Title: Candida albicans Cystathionine gamma-synthase (STR2)

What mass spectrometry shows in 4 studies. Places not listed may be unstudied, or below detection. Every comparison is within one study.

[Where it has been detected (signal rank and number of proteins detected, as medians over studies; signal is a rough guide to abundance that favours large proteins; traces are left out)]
cultured cells; #1600 of 3600 (3 studies, 1500 to 2300)
bone marrow-derived macrophages (Mus musculus with Candida albicans); #6100 of 9300 (1 study)

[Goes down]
Candida albicans SC5314 cells; Spider medium vs YNB minimal medium: 2-fold (n=4)